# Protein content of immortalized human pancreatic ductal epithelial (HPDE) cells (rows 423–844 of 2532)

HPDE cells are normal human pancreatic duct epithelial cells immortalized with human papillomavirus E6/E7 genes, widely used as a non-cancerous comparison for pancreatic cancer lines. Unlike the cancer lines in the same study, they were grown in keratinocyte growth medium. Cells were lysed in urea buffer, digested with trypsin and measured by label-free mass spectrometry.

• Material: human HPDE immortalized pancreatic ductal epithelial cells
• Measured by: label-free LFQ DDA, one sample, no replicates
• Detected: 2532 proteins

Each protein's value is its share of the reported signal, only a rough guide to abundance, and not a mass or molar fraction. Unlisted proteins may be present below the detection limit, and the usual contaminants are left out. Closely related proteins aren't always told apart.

rank	gene	description	abundance (%)
423	CSDE1	Cold shock domain-containing protein E1	0.04
424	RTCB	RNA-splicing ligase RtcB homolog	0.04
425	PNP	Purine nucleoside phosphorylase	0.04
426	NSFL1C	NSFL1 cofactor p47	0.04
427	POP1	Ribonucleases P/MRP protein subunit POP1	0.04
428	PSMA4	Proteasome subunit alpha type-4	0.039
429	GARS1	Glycine--tRNA ligase	0.039
430	MYL1/MYL3	Myosin light chain 1/3, skeletal muscle isoform	0.039
431	PSMC2	26S proteasome regulatory subunit 7	0.039
432	TES	Testin	0.039
433	NARS1	Asparagine--tRNA ligase, cytoplasmic	0.039
434	CNBP	CCHC-type zinc finger nucleic acid binding protein	0.039
435	DYNLL1	Dynein light chain 1, cytoplasmic	0.039
436	PRPF19	Pre-mRNA-processing factor 19	0.039
437	RPL13A/RPL13AP3	Large ribosomal subunit protein uL13	0.039
438	NASP	Nuclear autoantigenic sperm protein	0.039
439	CACYBP	Calcyclin-binding protein	0.039
440	HSPH1	Heat shock protein 105 kDa	0.039
441	LRRC59	Leucine-rich repeat-containing protein 59	0.038
442	HSP90AB2P	Putative heat shock protein HSP 90-beta 2	0.038
443	ANXA4	Annexin A4	0.038
444	UBE2N	Ubiquitin-conjugating enzyme E2 N	0.038
445	AK2	Adenylate kinase 2, mitochondrial	0.038
446	DDX6	Probable ATP-dependent RNA helicase DDX6	0.038
447	FKBP5	Peptidyl-prolyl cis-trans isomerase FKBP5	0.038
448	CNDP2	Cytosolic non-specific dipeptidase	0.038
449	ARF1/ARF3	ADP-ribosylation factor 1	0.038
450	PSMC6	26S proteasome regulatory subunit 10B	0.038
451	MYO1B	Unconventional myosin-Ib	0.038
452	LAP3	Cytosol aminopeptidase	0.038
453	HYOU1	Hypoxia up-regulated protein 1	0.038
454	ACTR3	Actin-related protein 3	0.037
455	BTF3	Transcription factor BTF3	0.037
456	GCN1	Stalled ribosome sensor GCN1	0.037
457	BCAP31	B-cell receptor-associated protein 31	0.037
458	CSRP1	Cysteine and glycine-rich protein 1	0.036
459	RPS24	Small ribosomal subunit protein eS24	0.036
460	VARS1	Valine--tRNA ligase	0.036
461	SDHA	Succinate dehydrogenase [ubiquinone] flavoprotein subunit, mitochondrial	0.036
462	COPA	Coatomer subunit alpha	0.036
463	RPS17	Small ribosomal subunit protein eS17	0.036
464	CTPS1	CTP synthase 1	0.036
465	CAPN1	Calpain-1 catalytic subunit	0.036
466	RPL18A	Large ribosomal subunit protein eL20	0.036
467	PPP2CA	Serine/threonine-protein phosphatase 2A catalytic subunit alpha isoform	0.036
468	STMN1	Stathmin	0.036
469	RPS15	Small ribosomal subunit protein uS19	0.036
470	DDX17	Probable ATP-dependent RNA helicase DDX17	0.036
471	PDLIM5	PDZ and LIM domain protein 5	0.036
472	NUMA1	Nuclear mitotic apparatus protein 1	0.036
473	RPL38	Large ribosomal subunit protein eL38	0.036
474	AIMP1	Aminoacyl tRNA synthase complex-interacting multifunctional protein 1	0.036
475	CDV3	Protein CDV3 homolog	0.036
476	GNB1	Guanine nucleotide-binding protein G(I)/G(S)/G(T) subunit beta-1	0.035
477	RPL36AL/RPL36A	Ribosomal protein eL42-like	0.035
478	GMPS	GMP synthase [glutamine-hydrolyzing]	0.035
479	C1QBP	Complement component 1 Q subcomponent-binding protein, mitochondrial	0.035
480	HNRNPR	Heterogeneous nuclear ribonucleoprotein R	0.035
481	GSPT1	Eukaryotic peptide chain release factor GTP-binding subunit ERF3A	0.035
482	PRMT5	Protein arginine N-methyltransferase 5	0.035
483	PYGL	Glycogen phosphorylase, liver form	0.035
484	SSRP1	FACT complex subunit SSRP1	0.035
485	HPRT1	Hypoxanthine-guanine phosphoribosyltransferase	0.035
486	COPB2	Coatomer subunit beta'	0.035
487	ABCE1	ATP-binding cassette sub-family E member 1	0.035
488	FDFT1	Squalene synthase	0.034
489	SF3B3	Splicing factor 3B subunit 3	0.034
490	SEPTIN7	Septin-7	0.034
491	YWHAH	14-3-3 protein eta	0.034
492	ANXA11	Annexin A11	0.034
493	GLRX3	Glutaredoxin-3	0.034
494	SF3B2	Splicing factor 3B subunit 2	0.034
495	SUPT16H	FACT complex subunit SPT16	0.034
496	APEX1	DNA repair nuclease/redox regulator APEX1	0.034
497	PAK2	Serine/threonine-protein kinase PAK 2	0.034
498	CBX3	Chromobox protein homolog 3	0.034
499	EIF5B	Eukaryotic translation initiation factor 5B	0.034
500	KHDRBS1	KH domain-containing, RNA-binding, signal transduction-associated protein 1	0.034
501	RBBP7	Histone-binding protein RBBP7	0.034
502	PABPC4	Polyadenylate-binding protein 4	0.033
503	PDLIM7	PDZ and LIM domain protein 7	0.033
504	ATP5PO	ATP synthase peripheral stalk subunit OSCP, mitochondrial	0.033
505	ERO1A	ERO1-like protein alpha	0.033
506	TPD52L2	Tumor protein D54	0.033
507	ALDH7A1	Alpha-aminoadipic semialdehyde dehydrogenase	0.033
508	CDC37	Hsp90 co-chaperone Cdc37	0.033
509	TNKS1BP1	182 kDa tankyrase-1-binding protein	0.033
510	IDH1	Isocitrate dehydrogenase [NADP] cytoplasmic	0.033
511	H2AZ2/H2AZ1	Histone H2A.V	0.033
512	CPNE3	Copine-3	0.033
513	NUTF2	Nuclear transport factor 2	0.033
514	VPS35	Vacuolar protein sorting-associated protein 35	0.033
515	HSD17B10	3-hydroxyacyl-CoA dehydrogenase type-2	0.033
516	PFKP	ATP-dependent 6-phosphofructokinase, platelet type	0.033
517	CAST	Calpastatin	0.032
518	FDPS	Farnesyl pyrophosphate synthase	0.032
519	PSME1	Proteasome activator complex subunit 1	0.032
520	RPS5	Small ribosomal subunit protein uS7	0.032
521	PDCD6IP	Programmed cell death 6-interacting protein	0.032
522	PRPF8	Pre-mRNA-processing-splicing factor 8	0.032
523	EFTUD2	116 kDa U5 small nuclear ribonucleoprotein component	0.032
524	SF3B1	Splicing factor 3B subunit 1	0.032
525	DIAPH1	Protein diaphanous homolog 1	0.032
526	MCM4	DNA replication licensing factor MCM4	0.032
527	GSS	Glutathione synthetase	0.032
528	UBE2V1	Ubiquitin-conjugating enzyme E2 variant 1	0.032
529	PARP1	Poly [ADP-ribose] polymerase 1	0.031
530	TXNDC17	Thioredoxin domain-containing protein 17	0.031
531	ACAT1	Acetyl-CoA acetyltransferase, mitochondrial	0.031
532	CALU	Calumenin	0.031
533	S100A9	Protein S100-A9	0.031
534	PCMT1	Protein-L-isoaspartate(D-aspartate) O-methyltransferase	0.031
535	IPO7	Importin-7	0.031
536	OTUB1	Ubiquitin thioesterase OTUB1	0.031
537	SNRNP70	U1 small nuclear ribonucleoprotein 70 kDa	0.031
538	EIF3E	Eukaryotic translation initiation factor 3 subunit E	0.031
539	LARS1	Leucine--tRNA ligase, cytoplasmic	0.031
540	EIF4B	Eukaryotic translation initiation factor 4B	0.031
541	RPS29	Small ribosomal subunit protein uS14	0.031
542	CAPN2	Calpain-2 catalytic subunit	0.031
543	LMNB2	Lamin-B2	0.03
544	SUMO2	Small ubiquitin-related modifier 2	0.03
545	RSL1D1	Ribosomal L1 domain-containing protein 1	0.03
546	SRSF7	Serine/arginine-rich splicing factor 7	0.03
547	HNRNPH3	Heterogeneous nuclear ribonucleoprotein H3	0.03
548	DDB1	DNA damage-binding protein 1	0.03
549	UQCRC1	Cytochrome b-c1 complex subunit 1, mitochondrial	0.03
550	MAP4	Microtubule-associated protein 4	0.03
551	APRT	Adenine phosphoribosyltransferase	0.03
552	CD44	CD44 antigen	0.03
553	GSN	Gelsolin	0.03
554	CAPZA2	F-actin-capping protein subunit alpha-2	0.029
555	HLA-A	HLA class I histocompatibility antigen, A alpha chain	0.029
556	DLD	Dihydrolipoyl dehydrogenase, mitochondrial	0.029
557	LASP1	LIM and SH3 domain protein 1	0.029
558	COL17A1	Collagen alpha-1(XVII) chain	0.029
559	ALDH1A3	Retinaldehyde dehydrogenase 3	0.029
560	RAD23B	UV excision repair protein RAD23 homolog B	0.029
561	COPG1	Coatomer subunit gamma-1	0.029
562	TPT1	Translationally-controlled tumor protein	0.029
563	RPL29	Large ribosomal subunit protein eL29	0.029
564	SNRPF	Small nuclear ribonucleoprotein F	0.029
565	UBE2L3	Ubiquitin-conjugating enzyme E2 L3	0.029
566	HMGA1	High mobility group protein HMG-I/HMG-Y	0.029
567	RCC1	Regulator of chromosome condensation	0.029
568	PSMC5	26S proteasome regulatory subunit 8	0.028
569	FAU	Ubiquitin-like FUBI-ribosomal protein eS30 fusion protein	0.028
570	NAMPT	Nicotinamide phosphoribosyltransferase	0.028
571	DHX15	ATP-dependent RNA helicase DHX15	0.028
572	PHGDH	D-3-phosphoglycerate dehydrogenase	0.028
573	CKMT1A	Creatine kinase U-type, mitochondrial	0.028
574	G3BP2	Ras GTPase-activating protein-binding protein 2	0.028
575	SNRNP200	U5 small nuclear ribonucleoprotein 200 kDa helicase	0.028
576	NSUN2	RNA cytosine C(5)-methyltransferase NSUN2	0.028
577	CTNNB1	Catenin beta-1	0.028
578	MARCKS	Myristoylated alanine-rich C-kinase substrate	0.028
579	NAA15	N-alpha-acetyltransferase 15, NatA auxiliary subunit	0.028
580	HNRNPUL2	Heterogeneous nuclear ribonucleoprotein U-like protein 2	0.027
581	NQO1	NAD(P)H dehydrogenase [quinone] 1	0.027
582	U2AF2	Splicing factor U2AF 65 kDa subunit	0.027
583	OAT	Ornithine aminotransferase, mitochondrial	0.027
584	RALY	RNA-binding protein Raly	0.027
585	FKBP3	Peptidyl-prolyl cis-trans isomerase FKBP3	0.027
586	SRI	Sorcin	0.027
587	RPS23	Small ribosomal subunit protein uS12	0.027
588	TJP1	Tight junction protein 1	0.027
589	PRDX4	Peroxiredoxin-4	0.027
590	HMGB2	High mobility group protein B2	0.027
591	PSMD1	26S proteasome non-ATPase regulatory subunit 1	0.027
592	KPNA2	Importin subunit alpha-1	0.027
593	AP1B1	AP-1 complex subunit beta-1	0.027
594	ELOB	Elongin-B	0.027
595	ASNS	Asparagine synthetase [glutamine-hydrolyzing]	0.027
596	MACF1	Microtubule-actin cross-linking factor 1, isoforms 1/2/3/4/5	0.026
597	NPEPPS	Puromycin-sensitive aminopeptidase	0.026
598	LRRFIP1	Leucine-rich repeat flightless-interacting protein 1	0.026
599	SORD	Sorbitol dehydrogenase	0.026
600	PSMC3	26S proteasome regulatory subunit 6A	0.026
601	MAPRE1	Microtubule-associated protein RP/EB family member 1	0.026
602	TTLL12	Tubulin--tyrosine ligase-like protein 12	0.026
603	CLTB	Clathrin light chain B	0.026
604	PXN	Paxillin	0.026
605	LAMP1	Lysosome-associated membrane glycoprotein 1	0.026
606	MARS1	Methionine--tRNA ligase, cytoplasmic	0.026
607	UBAP2L	Ubiquitin-associated protein 2-like	0.026
608	MYH10	Myosin-10	0.026
609	AKR1C1	Aldo-keto reductase family 1 member C1	0.026
610	MVP	Major vault protein	0.026
611	RBBP4	Histone-binding protein RBBP4	0.025
612	ALYREF	THO complex subunit 4	0.025
613	THRAP3	Thyroid hormone receptor-associated protein 3	0.025
614	SLIRP	SRA stem-loop-interacting RNA-binding protein, mitochondrial	0.025
615	PDCD5	Programmed cell death protein 5	0.025
616	MCM2	DNA replication licensing factor MCM2	0.025
617	MTPN	Myotrophin	0.025
618	ACO2	Aconitate hydratase, mitochondrial	0.025
619	KIF5B	Kinesin-1 heavy chain	0.025
620	PSMB2	Proteasome subunit beta type-2	0.025
621	DPYSL2	Dihydropyrimidinase-related protein 2	0.025
622	FARSB	Phenylalanine--tRNA ligase beta subunit	0.025
623	ETF1	Eukaryotic peptide chain release factor subunit 1	0.025
624	MACROH2A1	Core histone macro-H2A.1	0.025
625	HK1	Hexokinase-1	0.024
626	SEPTIN11	Septin-11	0.024
627	BAG3	BAG family molecular chaperone regulator 3	0.024
628	ANP32B	Acidic leucine-rich nuclear phosphoprotein 32 family member B	0.024
629	JPT2	Jupiter microtubule associated homolog 2	0.024
630	BOLA2	BolA-like protein 2	0.024
631	RPL35A	Large ribosomal subunit protein eL33	0.024
632	TPM1	Tropomyosin alpha-1 chain	0.024
633	MAP2K1	Dual specificity mitogen-activated protein kinase kinase 1	0.024
634	SF3A1	Splicing factor 3A subunit 1	0.024
635	RAB11B/RAB11A	Ras-related protein Rab-11B	0.024
636	RPS10/RPS10P5	Small ribosomal subunit protein eS10	0.024
637	TPR	Nucleoprotein TPR	0.024
638	TOP1	DNA topoisomerase 1	0.024
639	RCN1	Reticulocalbin-1	0.024
640	EIF3L	Eukaryotic translation initiation factor 3 subunit L	0.024
641	CAPRIN1	Caprin-1	0.024
642	TNPO1	Transportin-1	0.024
643	PSMD13	26S proteasome non-ATPase regulatory subunit 13	0.024
644	EIF1AX/EIF1AY	Eukaryotic translation initiation factor 1A, X-chromosomal	0.024
645	CDK1	Cyclin-dependent kinase 1	0.024
646	EIF3D	Eukaryotic translation initiation factor 3 subunit D	0.024
647	MX1	Interferon-induced GTP-binding protein Mx1	0.024
648	VAPA	Vesicle-associated membrane protein-associated protein A	0.024
649	ATP2A2	Sarcoplasmic/endoplasmic reticulum calcium ATPase 2	0.023
650	LUC7L2	Putative RNA-binding protein Luc7-like 2	0.023
651	FH	Fumarate hydratase, mitochondrial	0.023
652	PSMB4	Proteasome subunit beta type-4	0.023
653	HNRNPDL	Heterogeneous nuclear ribonucleoprotein D-like	0.023
654	UGDH	UDP-glucose 6-dehydrogenase	0.023
655	MTAP	S-methyl-5'-thioadenosine phosphorylase	0.023
656	TXNL1	Thioredoxin-like protein 1	0.023
657	DNAJA1	DnaJ homolog subfamily A member 1	0.023
658	EIF4G2	Eukaryotic translation initiation factor 4 gamma 2	0.023
659	HSD17B4	Peroxisomal multifunctional enzyme type 2	0.023
660	DAZAP1	DAZ-associated protein 1	0.023
661	ETFA	Electron transfer flavoprotein subunit alpha, mitochondrial	0.023
662	MCM7	DNA replication licensing factor MCM7	0.023
663	IGF2BP3	Insulin-like growth factor 2 mRNA-binding protein 3	0.023
664	FHL1	Four and a half LIM domains protein 1	0.023
665	PSMD4	26S proteasome non-ATPase regulatory subunit 4	0.023
666	GRPEL1	GrpE protein homolog 1, mitochondrial	0.023
667	SNAP23	Synaptosomal-associated protein 23	0.022
668	PFAS	Phosphoribosylformylglycinamidine synthase	0.022
669	EHD1	EH domain-containing protein 1	0.022
670	TXNDC12	Thioredoxin domain-containing protein 12	0.022
671	RPN2	Dolichyl-diphosphooligosaccharide--protein glycosyltransferase subunit 2	0.022
672	CLIC4	Chloride intracellular channel protein 4	0.022
673	RAB1A	Ras-related protein Rab-1A	0.022
674	F3	Tissue factor	0.022
675	SRSF6	Serine/arginine-rich splicing factor 6	0.022
676	GOT1	Aspartate aminotransferase, cytoplasmic	0.022
677	CAVIN1	Caveolae-associated protein 1	0.022
678	CSNK2A1/CSNK2A3	Casein kinase II subunit alpha	0.022
679	USP14	Ubiquitin carboxyl-terminal hydrolase 14	0.022
680	H2BC17/H2BC26/H2BC21/…	Histone H2B type 1-O	0.022
681	TACSTD2	Tumor-associated calcium signal transducer 2	0.022
682	ECHS1	Enoyl-CoA hydratase, mitochondrial	0.022
683	PSMB5	Proteasome subunit beta type-5	0.022
684	MAT2A	S-adenosylmethionine synthase isoform type-2	0.022
685	EIF3M	Eukaryotic translation initiation factor 3 subunit M	0.022
686	FUBP3	Far upstream element-binding protein 3	0.022
687	MTCH2	Mitochondrial carrier homolog 2	0.022
688	GSR	Glutathione reductase, mitochondrial	0.022
689	EIF4A3	Eukaryotic initiation factor 4A-III	0.022
690	BZW1	eIF5-mimic protein 2	0.022
691	ACSL3	Fatty acid CoA ligase Acsl3	0.022
692	CCAR2	Cell cycle and apoptosis regulator protein 2	0.022
693	GGCT	Gamma-glutamylcyclotransferase	0.022
694	SRSF2	Serine/arginine-rich splicing factor 2	0.022
695	METAP2	Methionine aminopeptidase 2	0.022
696	PRPS1	Ribose-phosphate pyrophosphokinase 1	0.021
697	MCM3	DNA replication licensing factor MCM3	0.021
698	SARG	Specifically androgen-regulated gene protein	0.021
699	ACTR1A	Alpha-centractin	0.021
700	MYBBP1A	Myb-binding protein 1A	0.021
701	UGP2	UTP--glucose-1-phosphate uridylyltransferase	0.021
702	ANXA7	Annexin A7	0.021
703	PFDN2	Prefoldin subunit 2	0.021
704	RPL37A	Large ribosomal subunit protein eL43	0.021
705	HMGA2	High mobility group protein HMGI-C	0.021
706	SNRPD1	Small nuclear ribonucleoprotein Sm D1	0.021
707	DBN1	Drebrin	0.021
708	ELAVL1	ELAV-like protein 1	0.021
709	PSMC4	26S proteasome regulatory subunit 6B	0.021
710	CDC42	Cell division control protein 42 homolog	0.021
711	PSMD12	26S proteasome non-ATPase regulatory subunit 12	0.021
712	SRM	Spermidine synthase	0.021
713	COX4I1	Cytochrome c oxidase subunit 4 isoform 1, mitochondrial	0.021
714	TRIM25	E3 ubiquitin/ISG15 ligase TRIM25	0.021
715	NOLC1	Nucleolar and coiled-body phosphoprotein 1	0.021
716	CRYBG1	Beta/gamma crystallin domain-containing protein 1	0.021
717	PKP3	Plakophilin-3	0.021
718	UBE2D2	Ubiquitin-conjugating enzyme E2 D2	0.021
719	NAA10	N-alpha-acetyltransferase 10	0.021
720	NANS	N-acetylneuraminate-9-phosphate synthase	0.02
721	ETFB	Electron transfer flavoprotein subunit beta	0.02
722	ATXN2L	Ataxin-2-like protein	0.02
723	UCHL3	Ubiquitin carboxyl-terminal hydrolase isozyme L3	0.02
724	ARPC1B	Actin-related protein 2/3 complex subunit 1B	0.02
725	PSME2	Proteasome activator complex subunit 2	0.02
726	ERP44	Endoplasmic reticulum resident protein 44	0.02
727	ARPC3	Actin-related protein 2/3 complex subunit 3	0.02
728	CSTB	Cystatin-B	0.02
729	NPC2	NPC intracellular cholesterol transporter 2	0.02
730	RBM14	RNA-binding protein 14	0.02
731	DUT	Deoxyuridine 5'-triphosphate nucleotidohydrolase, mitochondrial	0.02
732	ACOT7	Cytosolic acyl coenzyme A thioester hydrolase	0.02
733	PPIF	Peptidyl-prolyl cis-trans isomerase F, mitochondrial	0.02
734	DCTN2	Dynactin subunit 2	0.02
735	VASP	Vasodilator-stimulated phosphoprotein	0.02
736	ISG15	Ubiquitin-like protein ISG15	0.02
737	SRRM2	Serine/arginine repetitive matrix protein 2	0.02
738	SSBP1	Single-stranded DNA-binding protein, mitochondrial	0.02
739	RNPEP	Aminopeptidase B	0.02
740	CRABP2	Cellular retinoic acid-binding protein 2	0.02
741	EIF3G	Eukaryotic translation initiation factor 3 subunit G	0.02
742	GNAI2	Guanine nucleotide-binding protein G(i) subunit alpha-2	0.02
743	COX5A	Cytochrome c oxidase subunit 5A, mitochondrial	0.02
744	IGF2BP2	Insulin-like growth factor 2 mRNA-binding protein 2	0.02
745	LDLR	Low-density lipoprotein receptor	0.02
746	PSMB6	Proteasome subunit beta type-6	0.02
747	STAU1	Double-stranded RNA-binding protein Staufen homolog 1	0.02
748	CLUH	Clustered mitochondria homolog	0.02
749	ARHGDIB	Rho GDP-dissociation inhibitor 2	0.019
750	HNRNPUL1	Heterogeneous nuclear ribonucleoprotein U-like protein 1	0.019
751	VAT1	Synaptic vesicle membrane protein VAT-1 homolog	0.019
752	CMPK1	UMP-CMP kinase	0.019
753	YBX3	Y-box-binding protein 3	0.019
754	TMPO	Lamina-associated polypeptide 2, isoform alpha	0.019
755	AP2B1	AP-2 complex subunit beta	0.019
756	MAPK1	Mitogen-activated protein kinase 1	0.019
757	EIF3F	Eukaryotic translation initiation factor 3 subunit F	0.019
758	SRP14	Signal recognition particle 14 kDa protein	0.019
759	UQCRC2	Cytochrome b-c1 complex subunit 2, mitochondrial	0.019
760	EPHA2	Ephrin type-A receptor 2	0.019
761	SLC25A3	Solute carrier family 25 member 3	0.019
762	SUB1	Activated RNA polymerase II transcriptional coactivator p15	0.019
763	ERP29	Endoplasmic reticulum resident protein 29	0.019
764	CYGB	Cytoglobin	0.019
765	IPO4	Importin-4	0.019
766	SNU13	NHP2-like protein 1	0.019
767	HSPA4L	Heat shock 70 kDa protein 4L	0.019
768	ATP5F1C	ATP synthase F(1) complex subunit gamma, mitochondrial	0.019
769	RAB6A	Ras-related protein Rab-6A	0.019
770	LONP1	Lon protease homolog, mitochondrial	0.019
771	U2AF1	Splicing factor U2AF 35 kDa subunit	0.019
772	EEA1	Early endosome antigen 1	0.019
773	USO1	General vesicular transport factor p115	0.019
774	TUBB4A	Tubulin beta-4A chain	0.018
775	AKR1B1	Aldo-keto reductase family 1 member B1	0.018
776	CDH1	Cadherin-1	0.018
777	SAFB	Scaffold attachment factor B1	0.018
778	LMAN1	Protein ERGIC-53	0.018
779	EIF5	Eukaryotic translation initiation factor 5	0.018
780	TCEA1	Transcription elongation factor A protein 1	0.018
781	SBDS	Ribosome maturation protein SBDS	0.018
782	DEK	Protein DEK	0.018
783	GRN	Progranulin	0.018
784	CSNK2B	Casein kinase II subunit beta	0.018
785	OGDH	2-oxoglutarate dehydrogenase complex component E1	0.018
786	TJP2	Tight junction protein 2	0.018
787	PSMA2	Proteasome subunit alpha type-2	0.018
788	BLVRB	Flavin reductase (NADPH)	0.018
789	PDCD6	Programmed cell death protein 6	0.018
790	PTPN1	Tyrosine-protein phosphatase non-receptor type 1	0.018
791	FAM120A	Constitutive coactivator of PPAR-gamma-like protein 1	0.018
792	OCIAD2	OCIA domain-containing protein 2	0.018
793	STOML2	Stomatin-like protein 2, mitochondrial	0.018
794	FBLIM1	Filamin-binding LIM protein 1	0.018
795	DYNC1I2	Cytoplasmic dynein 1 intermediate chain 2	0.018
796	XPO7	Exportin-7	0.018
797	RPS6KA1	Ribosomal protein S6 kinase alpha-1	0.018
798	EIF3K	Eukaryotic translation initiation factor 3 subunit K	0.018
799	MCM6	DNA replication licensing factor MCM6	0.018
800	GFPT1	Glutamine--fructose-6-phosphate aminotransferase [isomerizing] 1	0.018
801	RAP1B/RAP1BL	Ras-related protein Rap-1b	0.018
802	PAFAH1B1	Platelet-activating factor acetylhydrolase IB subunit beta	0.018
803	BANF1	Barrier-to-autointegration factor	0.017
804	RAB2A/RAB2B	Ras-related protein Rab-2A	0.017
805	QARS1	Glutamine--tRNA ligase	0.017
806	TFG	Protein TFG	0.017
807	NOP58	Nucleolar protein 58	0.017
808	RBM39	RNA-binding protein 39	0.017
809	MRPL12		0.017
810	SRRT	Serrate RNA effector molecule homolog	0.017
811	TSN	Translin	0.017
812	DCTN1	Dynactin subunit 1	0.017
813	PFKM	ATP-dependent 6-phosphofructokinase, muscle type	0.017
814	PPIL1	Peptidyl-prolyl cis-trans isomerase-like 1	0.017
815	ECH1	Delta(3,5)-Delta(2,4)-dienoyl-CoA isomerase, mitochondrial	0.017
816	NDUFAB1	Acyl carrier protein, mitochondrial	0.017
817	ARPC2	Actin-related protein 2/3 complex subunit 2	0.017
818	ELOC	Elongin-C	0.017
819	ATP6V1A	V-type proton ATPase catalytic subunit A	0.017
820	FHL2	Four and a half LIM domains protein 2	0.017
821	ADK	Adenosine kinase	0.017
822	EWSR1	RNA-binding protein EWS	0.017
823	CALD1	Caldesmon	0.017
824	LUZP1	Leucine zipper protein 1	0.017
825	UBA6	Ubiquitin-like modifier-activating enzyme 6	0.017
826	PPP2R2A	Serine/threonine-protein phosphatase 2A 55 kDa regulatory subunit B alpha isoform	0.017
827	CTSB	Cathepsin B	0.017
828	PSMD3	26S proteasome non-ATPase regulatory subunit 3	0.017
829	COMT	Catechol O-methyltransferase	0.016
830	SCRN1	Secernin-1	0.016
831	EIF3H	Eukaryotic translation initiation factor 3 subunit H	0.016
832	HARS1	Histidine--tRNA ligase, cytoplasmic	0.016
833	ATP1B3	Sodium/potassium-transporting ATPase subunit beta-3	0.016
834	TCOF1	Treacle protein	0.016
835	GNB2	Guanine nucleotide-binding protein G(I)/G(S)/G(T) subunit beta-2	0.016
836	NOP56	Nucleolar protein 56	0.016
837	USP5	Ubiquitin carboxyl-terminal hydrolase 5	0.016
838	CHD4	Chromodomain-helicase-DNA-binding protein 4	0.016
839	RANBP2	E3 SUMO-protein ligase RanBP2	0.016
840	S100A8	Protein S100-A8	0.016
841	NAA50	N-alpha-acetyltransferase 50	0.016
842	H1-5	Histone H1.5	0.016
843	SARNP	SAP domain-containing ribonucleoprotein	0.016
844	DNAJA2	DnaJ homolog subfamily A member 2	0.016